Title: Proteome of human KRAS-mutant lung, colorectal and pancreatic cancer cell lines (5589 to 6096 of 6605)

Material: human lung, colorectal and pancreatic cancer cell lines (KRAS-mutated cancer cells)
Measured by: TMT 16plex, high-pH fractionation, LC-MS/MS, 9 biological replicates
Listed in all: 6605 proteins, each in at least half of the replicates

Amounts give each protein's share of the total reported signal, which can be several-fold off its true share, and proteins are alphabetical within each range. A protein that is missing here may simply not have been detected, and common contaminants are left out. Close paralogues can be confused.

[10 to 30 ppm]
Double-stranded RNA-specific editase 1 (ADARB1)
Adhesion G-protein coupled receptor G6 (ADGRG6)
Annexin A8-like protein 1 (ANXA8L1)
Armadillo repeat-containing protein 7 (ARMC7)
V-type proton ATPase subunit G 1 (ATP6V1G1)
Biogenesis of lysosome-related organelles complex 1 subunit 1 (BLOC1S1)
Breast cancer type 1 susceptibility protein (BRCA1)
Uncharacterized protein C1orf122 (C1orf122)
Uncharacterized protein C3orf38 (C3orf38)
Coiled-coil domain-containing protein 127 (CCDC127)
Serine/threonine-protein kinase MRCK gamma (CDC42BPG)
Cell division cycle 7-related protein kinase (CDC7)
Cyclin-dependent kinase 11A (CDK11A)
Chromodomain-helicase-DNA-binding protein 2 (CHD2)
N-chimaerin (CHN1)
Cap-specific mRNA (nucleoside-2'-O-)-methyltransferase 2 (CMTR2)
Collagen alpha-2(IV) chain (COL4A2)
Cysteine and glycine-rich protein 2 (CSRP2)
CTD small phosphatase-like protein 2 (CTDSPL2)
Short-chain dehydrogenase/reductase 3 (DHRS3)
ATP synthase subunit s, mitochondrial (DMAC2L)
Endoplasmic reticulum membrane protein complex subunit 7 (EMC7)
Histone-lysine N-methyltransferase EZH2 (EZH2)
Soluble lamin-associated protein of 75 kDa (FAM169A)
FHF complex subunit HOOK-interacting protein 2B (FHIP2B)
PDZ domain-containing protein GIPC2 (GIPC2)
Guanine nucleotide-binding protein subunit beta-4 (GNB4)
G protein-coupled receptor kinase 6 (GRK6)
HEAT repeat-containing protein 5A (HEATR5A)
HLA class I histocompatibility antigen, alpha chain G (HLA-G)
Heat shock protein beta-8 (HSPB8)
INO80 complex subunit E (INO80E)
KICSTOR complex protein ITFG2 (ITFG2)
BTB/POZ domain-containing protein KCTD15 (KCTD15)
BTB/POZ domain-containing protein KCTD5 (KCTD5)
3-ketodihydrosphingosine reductase (KDSR)
Protein KTI12 homolog (KTI12)
Legumain (LGMN)
Chromatin modification-related protein MEAF6 (MEAF6)
Mesoderm induction early response protein 1 (MIER1)
Mitochondrial fission regulator 1 (MTFR1)
Methylenetetrahydrofolate reductase (NADPH) (MTHFR)
Protein N-terminal asparagine amidohydrolase (NTAN1)
Protein-arginine deiminase type-2 (PADI2)
PAN2-PAN3 deadenylation complex catalytic subunit PAN2 (PAN2)
PCNA-associated factor (PCLAF)
Phospholipase D1 (PLD1)
Pleckstrin homology domain-containing family F member 2 (PLEKHF2)
Pleckstrin homology domain-containing family G member 2 (PLEKHG2)
Pleckstrin homology domain-containing family G member 3 (PLEKHG3)
Proteolipid protein 2 (PLP2)
Protein O-linked-mannose beta-1,2-N-acetylglucosaminyltransferase 1 (POMGNT1)
PUM1
RNA-binding protein 38 (RBM38)
RNA binding motif protein, X-linked-like-1 (RBMXL1)
Rho-related GTP-binding protein RhoB (RHOB)
Ribonuclease P protein subunit p38 (RPP38)
Single Ig IL-1-related receptor (SIGIRR)
Transcription factor Sp3 (SP3)
Synaptotagmin-1 (SYT1)
TGF-beta-activated kinase 1 and MAP3K7-binding protein 2 (TAB2)
Transcriptional adapter 3 (TADA3)
Transcription elongation factor A protein 2 (TCEA2)
Transcription factor AP-4 (TFAP4)
Transmembrane protein 11, mitochondrial (TMEM11)
TNFAIP3-interacting protein 2 (TNIP2)
TNF receptor-associated factor 5 (TRAF5)
Tripartite motif-containing protein 29 (TRIM29)
UL16-binding protein 2 (ULBP2)
Ubiquitin carboxyl-terminal hydrolase 40 (USP40)
Intermembrane lipid transfer protein VPS13A (VPS13A)
WD repeat-containing protein 41 (WDR41)
Zinc finger protein 768 (ZNF768)

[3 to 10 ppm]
ATP-binding cassette sub-family B member 6 (ABCB6)
ATP-binding cassette sub-family D member 1 (ABCD1)
Monoacylglycerol lipase ABHD6 (ABHD6)
Actin-binding LIM protein 3 (ABLIM3)
Acyl-CoA dehydrogenase family member 11 (ACAD11)
Acyl-CoA-binding domain-containing protein 7 (ACBD7)
Acyl-coenzyme A thioesterase 1 (ACOT1)
Alpha-actinin-2 (ACTN2)
Disintegrin and metalloproteinase domain-containing protein 15 (ADAM15)
Actin filament-associated protein 1-like 2 (AFAP1L2)
N(4)-(beta-N-acetylglucosaminyl)-L-asparaginase (AGA)
Arf-GAP with GTPase, ANK repeat and PH domain-containing protein 3 (AGAP3)
Allograft inflammatory factor 1-like (AIF1L)
Alpha-1,2-mannosyltransferase ALG9 (ALG9)
DNA oxidative demethylase ALKBH2 (ALKBH2)
Alpha-ketoglutarate-dependent dioxygenase alkB homolog 7, mitochondrial (ALKBH7)
Polyunsaturated fatty acid 5-lipoxygenase (ALOX5)
Alkaline phosphatase, placental type (ALPP)
Alsin (ALS2)
Activating molecule in BECN1-regulated autophagy protein 1 (AMBRA1)
Ankyrin-3 (ANK3)
Ankyrin repeat domain-containing protein 11 (ANKRD11)
Serine/threonine-protein phosphatase 6 regulatory ankyrin repeat subunit C (ANKRD52)
Adenine nucleotide translocase lysine N-methyltransferase (ANTKMT)
AP-4 complex subunit beta-1 (AP4B1)
DNA dC->dU-editing enzyme APOBEC-3G (APOBEC3G)
Cotranscriptional regulator ARB2A (ARB2A)
Brefeldin A-inhibited guanine nucleotide-exchange protein 3 (ARFGEF3)
Rho GTPase-activating protein 10 (ARHGAP10)
Rho GTPase-activating protein 11A (ARHGAP11A)
Rho GTPase-activating protein 45 (ARHGAP45)
Rho guanine nucleotide exchange factor 5 (ARHGEF5)
Protein ARK2N (ARK2N)
ADP-ribosylation factor-like protein 2-binding protein (ARL2BP)
ADP-ribosylation factor-like protein 6-interacting protein 6 (ARL6IP6)
Aryl hydrocarbon receptor nuclear translocator (ARNT)
Splicing regulator ARVCF (ARVCF)
Arsenite methyltransferase (AS3MT)
Histone chaperone ASF1B (ASF1B)
Autophagy-related protein 2 homolog A (ATG2A)
Autophagy-related protein 2 homolog B (ATG2B)
Potassium-transporting ATPase alpha chain 2 (ATP12A)
Plasma membrane calcium-transporting ATPase 3 (ATP2B3)
ATR-interacting protein (ATRIP)
Ataxin-1-like (ATXN1L)
Transcription regulator protein BACH1 (BACH1)
HMG box transcription factor BBX (BBX)
B-cell lymphoma 3 protein (BCL3)
B-cell CLL/lymphoma 9 protein (BCL9)
Bridge-like lipid transfer protein family member 3B (BLTP3B)
BCL2/adenovirus E1B 19 kDa protein-interacting protein 3-like (BNIP3L)
ADP-ribosyl cyclase/cyclic ADP-ribose hydrolase 2 (BST1)
Butyrophilin subfamily 2 member A1 (BTN2A1)
UPF0461 protein C5orf24 (C5orf24)
Uncharacterized protein C6orf132 (C6orf132)
Calcium/calmodulin-dependent protein kinase type IV (CAMK4)
Caspase recruitment domain-containing protein 6 (CARD6)
Caskin-2 (CASKIN2)
E3 ubiquitin-protein ligase CBL-B (CBLB)
Cyclin-D1-binding protein 1 (CCNDBP1)
Cyclin-Y-like protein 1 (CCNYL1)
Tumor necrosis factor receptor superfamily member 5 (CD40)
CD81 antigen (CD81)
Cyclin-dependent kinase 19 (CDK19)
Cyclin-dependent kinase 3 (CDK3)
Cerebellar degeneration-related protein 2 (CDR2)
Cerebellar degeneration-related protein 2-like (CDR2L)
Centrosomal protein of 192 kDa (CEP192)
Centrosomal protein 20 (CEP20)
Centrosomal protein of 55 kDa (CEP55)
Centrosomal protein of 83 kDa (CEP83)
Mitochondrial intermembrane space import and assembly protein 40 (CHCHD4)
Chromodomain-helicase-DNA-binding protein 7 (CHD7)
Chondroitin sulfate glucuronyltransferase (CHPF2)
Carbohydrate sulfotransferase 14 (CHST14)
Cytosolic iron-sulfur assembly component 3 (CIAO3)
Chloride intracellular channel protein 5 (CLIC5)
Clathrin heavy chain 2 (CLTCL1)
Contactin-associated protein 1 (CNTNAP1)
Catechol O-methyltransferase domain-containing protein 1 (COMTD1)
Ceramide-1-phosphate transfer protein (CPTP)
Probable serine carboxypeptidase CPVL (CPVL)
Protein disulfide isomerase CRELD1 (CRELD1)
CREB-regulated transcription coactivator 1 (CRTC1)
CREB-regulated transcription coactivator 2 (CRTC2)
Casein kinase I isoform epsilon (CSNK1E)
Di-N-acetylchitobiase (CTBS)
Cathepsin S (CTSS)
Copper homeostasis protein cutC homolog (CUTC)
Cytochrome b-245 chaperone 1 (CYBC1)
Cytoglobin (CYGB)
Cysteine-rich tail protein 1 (CYSRT1)
Cytohesin-1 (CYTH1)
Cytohesin-2 (CYTH2)
Disabled homolog 2-interacting protein (DAB2IP)
DDB1- and CUL4-associated factor 11 (DCAF11)
DDB1- and CUL4-associated factor 8 (DCAF8)
Serine/threonine-protein kinase DCLK1 (DCLK1)
Probable ATP-dependent RNA helicase DDX60 (DDX60)
Distal membrane-arm assembly complex protein 2 (DMAC2)
Scavenger receptor cysteine-rich domain-containing protein DMBT1 (DMBT1)
DnaJ homolog subfamily B member 2 (DNAJB2)
DnaJ homolog subfamily C member 15 (DNAJC15)
Dedicator of cytokinesis protein 10 (DOCK10)
Dedicator of cytokinesis protein 4 (DOCK4)
Docking protein 1 (DOK1)
Dolichol-phosphate mannosyltransferase subunit 3 (DPM3)
Dihydropyrimidinase-related protein 5 (DPYSL5)
Segment polarity protein dishevelled homolog DVL-1 (DVL1)
Dysferlin (DYSF)
ELL-associated factor 1 (EAF1)
EF-hand calcium-binding domain-containing protein 14 (EFCAB14)
Eukaryotic translation initiation factor 4E-binding protein 2 (EIF4EBP2)
Eukaryotic translation initiation factor 5A-2 (EIF5A2)
ELMO domain-containing protein 2 (ELMOD2)
ER membrane protein complex subunit 9 (EMC9)
Echinoderm microtubule-associated protein-like 1 (EML1)
Endoglin (ENG)
Ectonucleotide pyrophosphatase/phosphodiesterase family member 1 (ENPP1)
Endosome-associated-trafficking regulator 1 (ENTR1)
Ephrin type-A receptor 4 (EPHA4)
ERI1 exoribonuclease 3 (ERI3)
Endothelial cell-selective adhesion molecule (ESAM)
Ecotropic viral integration site 5 protein homolog (EVI5)
Exostosin-1 (EXT1)
Protein FAM199X (FAM199X)
F-box only protein 11 (FBXO11)
rRNA-processing protein FCF1 homolog (FCF1)
Tyrosine-protein kinase Fer (FER)
Fasciculation and elongation protein zeta-2 (FEZ2)
FYVE, RhoGEF and PH domain-containing protein 3 (FGD3)
FK506-binding protein-like (FKBPL)
Formin-like protein 3 (FMNL3)
Formin-binding protein 4 (FNBP4)
Forkhead box protein J3 (FOXJ3)
Forkhead box protein K2 (FOXK2)
Forkhead box protein O3 (FOXO3)
FERM domain-containing protein 4A (FRMD4A)
FERM domain-containing protein 6 (FRMD6)
Gamma-aminobutyric acid receptor-associated protein (GABARAP)
Polypeptide N-acetylgalactosaminyltransferase 10 (GALNT10)
Glycine amidinotransferase, mitochondrial (GATM)
2-amino-3-ketobutyrate coenzyme A ligase, mitochondrial (GCAT)
Lysophospholipase D GDPD3 (GDPD3)
Gem-associated protein 7 (GEMIN7)
GRB10-interacting GYF protein 1 (GIGYF1)
Glycerol kinase (GK)
Glucocorticoid modulatory element-binding protein 1 (GMEB1)
Guanine nucleotide-binding protein G(I)/G(S)/G(O) subunit gamma-10 (GNG10)
Golgi reassembly-stacking protein 1 (GORASP1)
G protein-regulated inducer of neurite outgrowth 1 (GPRIN1)
Grainyhead-like protein 2 homolog (GRHL2)
Glutathione S-transferase theta-1 (GSTT1)
5-taurinomethyluridine-[tRNA] synthase subunit GTPB3, mitochondrial (GTPBP3)
Haloacid dehalogenase-like hydrolase domain-containing protein 3 (HDHD3)
Hereditary hemochromatosis protein (HFE)
Adenosine 5'-monophosphoramidase HINT3 (HINT3)
HLA class I histocompatibility antigen, alpha chain E (HLA-E)
Putative HLA class I histocompatibility antigen, alpha chain H (HLA-H)
High mobility group nucleosome-binding domain-containing protein 5 (HMGN5)
Heat shock 70 kDa protein 1-like (HSPA1L)
Heat shock 70 kDa protein 6 (HSPA6)
Immediate early response 3-interacting protein 1 (IER3IP1)
Intraflagellar transport protein 46 homolog (IFT46)
Intraflagellar transport protein 74 homolog (IFT74)
Insulin-like growth factor 1 receptor (IGF1R)
Alpha-internexin (INA)
Inositol polyphosphate-4-phosphatase type I A (INPP4A)
Inositol polyphosphate-5-phosphatase A (INPP5A)
Interferon regulatory factor 6 (IRF6)
Insulin receptor substrate 2 (IRS2)
Iron-sulfur cluster assembly 2 homolog, mitochondrial (ISCA2)
Integrin alpha-4 (ITGA4)
Inositol-trisphosphate 3-kinase C (ITPKC)
E3 ubiquitin-protein ligase Jade-2 (JADE2)
Junctional cadherin 5-associated protein (JCAD)
Probable JmjC domain-containing histone demethylation protein 2C (JMJD1C)
Kalirin (KALRN)
Voltage-gated potassium channel subunit beta-2 (KCNAB2)
BTB/POZ domain-containing adapter for CUL3-mediated RhoA degradation protein 3 (KCTD10)
BTB/POZ domain-containing protein KCTD12 (KCTD12)
BTB/POZ domain-containing protein KCTD17 (KCTD17)
Lysine-specific demethylase 3A (KDM3A)
Protein KHNYN (KHNYN)
Chromosome-associated kinesin KIF4B (KIF4B)
Kelch domain-containing protein 3 (KLHDC3)
Kelch-like protein 36 (KLHL36)
Laminin subunit gamma-2 (LAMC2)
Lipid droplet-associated hydrolase (LDAH)
LIM domain-binding protein 1 (LDB1)
Low density lipoprotein receptor adapter protein 1 (LDLRAP1)
Protein lin-54 homolog (LIN54)
Serine/threonine-protein kinase LMTK2 (LMTK2)
Lysyl oxidase homolog 2 (LOXL2)
Phosphatidate phosphatase LPIN3 (LPIN3)
Ligand-dependent nuclear receptor-interacting factor 1 (LRIF1)
Leucine-rich repeat-containing protein 58 (LRRC58)
Transcription factor MafF (MAFF)
Membrane-associated guanylate kinase, WW and PDZ domain-containing protein 1 (MAGI1)
Alpha-mannosidase 2C1 (MAN2C1)
Microtubule-associated protein 2 (MAP2)
Mitogen-activated protein kinase kinase kinase kinase 2 (MAP4K2)
Metallo-beta-lactamase domain-containing protein 1 (MBLAC1)
Multiple coagulation factor deficiency protein 2 (MCFD2)
Induced myeloid leukemia cell differentiation protein Mcl-1 (MCL1)
Microspherule protein 1 (MCRS1)
NADP-dependent malic enzyme, mitochondrial (ME3)
Mediator of RNA polymerase II transcription subunit 13 (MED13)
Mesoderm-specific transcript homolog protein (MEST)
Lactadherin (MFGE8)
Alpha-1,3-mannosyl-glycoprotein 2-beta-N-acetylglucosaminyltransferase (MGAT1)
E3 ubiquitin-protein ligase MGRN1 (MGRN1)
Mitoguardin 1 (MIGA1)
Melanophilin (MLPH)
ER membrane protein complex subunit 5 (MMGT1)
Vacuolar fusion protein MON1 homolog B (MON1B)
Mannose-P-dolichol utilization defect 1 protein (MPDU1)
Multiple PDZ domain protein (MPDZ)
MAGUK p55 subfamily member 7 (MPP7)
Large ribosomal subunit protein uL23m (MRPL23)
Male-specific lethal 1 homolog (MSL1)
Mitochondrial fission process protein 1 (MTFP1)
Phosphatidylinositol-3,5-bisphosphate 3-phosphatase MTMR14 (MTMR14)
NGFI-A-binding protein 1 (NAB1)
Putative nascent polypeptide-associated complex subunit alpha-like protein (NACA4P)
Probable N-acetyltransferase 14 (NAT14)
Nectin-1 (NECTIN1)
Nuclear factor 1 A-type (NFIA)
Transcriptional repressor NF-X1 (NFX1)
NHL repeat-containing protein 3 (NHLRC3)
Nucleoside diphosphate kinase homolog 7 (NME7)
Nuclear receptor subfamily 2 group C member 2 (NR2C2)
GTPase NRas (NRAS)
Nuclear respiratory factor 1 (NRF1)
Histone-lysine N-methyltransferase, H3 lysine-36 specific (NSD1)
NTF2-related export protein 2 (NXT2)
Obscurin-like protein 1 (OBSL1)
Opioid growth factor receptor-like protein 1 (OGFRL1)
Optic atrophy 3 protein (OPA3)
Protein OSCP1 (OSCP1)
OTU domain-containing protein 7B (OTUD7B)
Polyadenylate-binding protein 4-like (PABPC4L)
Programmed cell death protein 7 (PDCD7)
High affinity cAMP-specific and IBMX-insensitive 3',5'-cyclic phosphodiesterase 8A (PDE8A)
Peroxisomal ATPase PEX6 (PEX6)
Probable phosphoglycerate mutase 4 (PGAM4)
Histone lysine demethylase PHF8 (PHF8)
Phosphorylase b kinase regulatory subunit alpha, liver isoform (PHKA2)
E3 SUMO-protein ligase PIAS1 (PIAS1)
GPI-anchor transamidase component PIGU (PIGU)
Phosphatidylinositol 4,5-bisphosphate 3-kinase catalytic subunit alpha isoform (PIK3CA)
Phosphatidylinositol 4,5-bisphosphate 3-kinase catalytic subunit beta isoform (PIK3CB)
Phosphatidylinositol 4-phosphate 5-kinase type-1 alpha (PIP5K1A)
Phosphatidylserine decarboxylase proenzyme, mitochondrial (PISD)
Tissue-type plasminogen activator (PLAT)
Pleckstrin homology domain-containing family A member 6 (PLEKHA6)
Puratrophin-1 (PLEKHG4)
Pleckstrin homology domain-containing family O member 2 (PLEKHO2)
Phospholipid phosphatase 2 (PLPP2)
Plexin-A2 (PLXNA2)
Nuclear envelope pore membrane protein POM 121 (POM121)
Putative beta-actin-like protein 3 (POTEKP)
Peroxisome proliferator-activated receptor gamma (PPARG)
Protein phosphatase 1 regulatory subunit 37 (PPP1R37)
Protein phosphatase 1 regulatory subunit 3D (PPP1R3D)
Serine/threonine-protein phosphatase 2B catalytic subunit beta isoform (PPP3CB)
Inactive tyrosine-protein kinase PRAG1 (PRAG1)
5'-AMP-activated protein kinase subunit beta-2 (PRKAB2)
Serine/threonine-protein kinase D1 (PRKD1)
cGMP-dependent protein kinase 1 (PRKG1)
Protein arginine N-methyltransferase 9 (PRMT9)
Phosphatidylserine synthase 2 (PTDSS2)
Prostate tumor-overexpressed gene 1 protein (PTOV1)
Tyrosine-protein phosphatase non-receptor type 2 (PTPN2)
Glutaminyl-peptide cyclotransferase-like protein (QPCTL)
R3H and coiled-coil domain-containing protein 1 (R3HCC1)
R3H domain-containing protein 1 (R3HDM1)
Ras-related protein Rab-20 (RAB20)
Ras-related protein Rab-24 (RAB24)
Ras-related protein Rab-7L1 (RAB29)
Ras-related protein Rab-33B (RAB33B)
Ras-related protein Rab-38 (RAB38)
Ras-related protein Rab-39A (RAB39A)
GEL complex subunit OPTI (RAB5IF)
Ras-related protein Rab-6B (RAB6B)
Ras-related protein Rab-6C (RAB6C)
Ras-related C3 botulinum toxin substrate 2 (RAC2)
Cell cycle checkpoint protein RAD1 (RAD1)
E3 ubiquitin-protein ligase RAD18 (RAD18)
DNA repair protein RAD51 homolog 1 (RAD51)
DNA repair protein RAD51 homolog 3 (RAD51C)
DNA repair and recombination protein RAD54B (RAD54B)
Helicase ARIP4 (RAD54L2)
RalA-binding protein 1 (RALBP1)
RNA guanine-N7 methyltransferase activating subunit (RAMAC)
Ras-related protein Rap-2a (RAP2A)
Ras association domain-containing protein 2 (RASSF2)
Ras association domain-containing protein 8 (RASSF8)
Putative ribosome-binding factor A, mitochondrial (RBFA)
E3 ubiquitin-protein ligase RBX1 (RBX1)
Arginine-glutamic acid dipeptide repeats protein (RERE)
E3 ubiquitin-protein ligase RNF216 (RNF216)
Putative RNA polymerase II subunit B1 CTD phosphatase RPAP2 (RPAP2)
Ribonuclease P protein subunit p25 (RPP25)
Ribosomal protein eS27-like (RPS27L)
Small ribosomal subunit protein eS4, Y isoform 1 (RPS4Y1)
Ribosomal protein S6 kinase delta-1 (RPS6KC1)
Retrotransposon Gag-like protein 8B (RTL8B)
Reticulon-3 (RTN3)
Runt-related transcription factor 2 (RUNX2)
Protein S100-A14 (S100A14)
SAC3 domain-containing protein 1 (SAC3D1)
Histone deacetylase complex subunit SAP130 (SAP130)
NAD(+) hydrolase SARM1 (SARM1)
Lathosterol oxidase (SC5D)
Secretory carrier-associated membrane protein 4 (SCAMP4)
Secernin-2 (SCRN2)
Epimerase family protein SDR39U1 (SDR39U1)
Protein transport protein Sec61 subunit alpha isoform 2 (SEC61A2)
Selenocysteine insertion sequence-binding protein 2 (SECISBP2)
Selenoprotein M (SELENOM)
Protein adenylyltransferase SelO, mitochondrial (SELENOO)
Semaphorin-7A (SEMA7A)
Sideroflexin-2 (SFXN2)
Sideroflexin-4 (SFXN4)
SH2B adapter protein 1 (SH2B1)
SH3 domain-binding glutamic acid-rich-like protein 2 (SH3BGRL2)
E3 ubiquitin-protein ligase SH3RF1 (SH3RF1)
Protein Shroom3 (SHROOM3)
NAD-dependent protein deacetylase sirtuin-7 (SIRT7)
Reduced folate transporter (SLC19A1)
Sodium-dependent phosphate transporter 2 (SLC20A2)
Solute carrier family 25 member 32 (SLC25A32)
Long-chain fatty acid transport protein 3 (SLC27A3)
Proton-coupled zinc antiporter SLC30A9, mitochondrial (SLC30A9)
Solute carrier family 35 member F2 (SLC35F2)
Glucose-6-phosphate exchanger SLC37A4 (SLC37A4)
Zinc transporter ZIP10 (SLC39A10)
Solute carrier organic anion transporter family member 4A1 (SLCO4A1)
Mothers against decapentaplegic homolog 5 (SMAD5)
Telomerase-binding protein EST1A (SMG6)
Sphingomyelin phosphodiesterase (SMPD1)
Sphingomyelin phosphodiesterase 2 (SMPD2)
Smad nuclear-interacting protein 1 (SNIP1)
Alpha-1-syntrophin (SNTA1)
Transcription factor Sp1 (SP1)
Sp110 nuclear body protein (SP110)
Protein sprouty homolog 4 (SPRY4)
Suppressor of tumorigenicity 14 protein (ST14)
Suppressor of tumorigenicity 7 protein-like (ST7L)
AMSH-like protease (STAMBPL1)
START domain-containing protein 10 (STARD10)
Serine/threonine-protein kinase 11-interacting protein (STK11IP)
Serine/threonine-protein kinase 38 (STK38)
Syntaxin-17 (STX17)
Syntaxin-binding protein 4 (STXBP4)
Serine/threonine/tyrosine-interacting protein (STYX)
Transcription elongation factor SPT4 (SUPT4H1)
Synaptotagmin-like protein 2 (SYTL2)
SUZ RNA-binding domain-containing (SZRD1)
KICSTOR complex protein SZT2 (SZT2)
Transcriptional adapter 2-beta (TADA2B)
Transcription initiation factor TFIID subunit 1 (TAF1)
Transgelin-3 (TAGLN3)
Protein TANC2 (TANC2)
TRAF family member-associated NF-kappa-B activator (TANK)
RISC-loading complex subunit TARBP2 (TARBP2)
TATA-box-binding protein (TBP)
Transcription factor 12 (TCF12)
Tectonin beta-propeller repeat-containing protein 1 (TECPR1)
Peroxynitrite isomerase THAP4 (THAP4)
Metalloproteinase inhibitor 1 (TIMP1)
Metalloproteinase inhibitor 2 (TIMP2)
Transducin-like enhancer protein 1 (TLE1)
TLE family member 5 (TLE5)
Protein lifeguard 3 (TMBIM1)
Transmembrane emp24 domain-containing protein 1 (TMED1)
Transmembrane emp24 domain-containing protein 3 (TMED3)
Transmembrane protein 115 (TMEM115)
Transmembrane protein 14C (TMEM14C)
Trimeric intracellular cation channel type B (TMEM38B)
Transmembrane protein 59 (TMEM59)
DGAT1/2-independent enzyme synthesizing storage lipids (TMEM68)
Tumor necrosis factor receptor superfamily member 1A (TNFRSF1A)
Tumor necrosis factor receptor superfamily member 6B (TNFRSF6B)
Trinucleotide repeat-containing gene 6A protein (TNRC6A)
Apoptosis-stimulating of p53 protein 2 (TP53BP2)
Two pore channel protein 1 (TPCN1)
Trafficking protein particle complex subunit 1 (TRAPPC1)
Tripartite motif-containing protein 44 (TRIM44)
Short transient receptor potential channel 4-associated protein (TRPC4AP)
TSC22 domain family protein 1 (TSC22D1)
TSC22 domain family protein 2 (TSC22D2)
Tetratricopeptide repeat protein 28 (TTC28)
Alpha-tocopherol transfer protein-like (TTPAL)
Tubulin beta-2B chain (TUBB2B)
Tubulin beta 8B (TUBB8B)
Tumor suppressor candidate 2 (TUSC2)
Terminal uridylyltransferase 4 (TUT4)
Peroxisomal leader peptide-processing protease (TYSND1)
Ubiquitin-conjugating enzyme E2 D2 (UBE2D2)
Ubiquitin-conjugating enzyme E2 D3 (UBE2D3)
UBX domain-containing protein 8 (UBXN8)
UDP-glucose:glycoprotein glucosyltransferase 2 (UGGT2)
Upstream stimulatory factor 2 (USF2)
Ubiquitin carboxyl-terminal hydrolase 25 (USP25)
Ubiquitin carboxyl-terminal hydrolase 32 (USP32)
Ubiquitin carboxyl-terminal hydrolase 33 (USP33)
Ubiquitin carboxyl-terminal hydrolase 54 (USP54)
Vesicle-associated membrane protein 2 (VAMP2)
Vesicle-associated membrane protein 3 (VAMP3)
Vesicle-associated membrane protein 5 (VAMP5)
von Hippel-Lindau disease tumor suppressor (VHL)
Intermembrane lipid transfer protein VPS13D (VPS13D)
Vacuolar protein sorting-associated protein 26C (VPS26C)
VPS35 endosomal protein-sorting factor-like (VPS35L)
WW domain-containing adapter protein with coiled-coil (WAC)
WD repeat and coiled-coil-containing protein (WDCP)
WD repeat-containing protein 37 (WDR37)
WD repeat-containing protein 53 (WDR53)
WD repeat-containing protein 76 (WDR76)
Wee1-like protein kinase (WEE1)
WAS/WASL-interacting protein family member 1 (WIPF1)
Serine/threonine-protein kinase WNK2 (WNK2)
Bifunctional 3'-5' exonuclease/ATP-dependent helicase WRN (WRN)
YEATS domain-containing protein 4 (YEATS4)
Protein YIPF3 (YIPF3)
14-3-3 protein epsilon (YWHAE)
Transcriptional regulator Kaiso (ZBTB33)
Zinc finger CCCH domain-containing protein 8 (ZC3H8)
Zinc finger C3H1 domain-containing protein (ZFC3H1)
Zinc finger protein-like 1 (ZFPL1)
Zinc finger FYVE domain-containing protein 21 (ZFYVE21)
Zinc finger protein 281 (ZNF281)
Zinc finger protein 316 (ZNF316)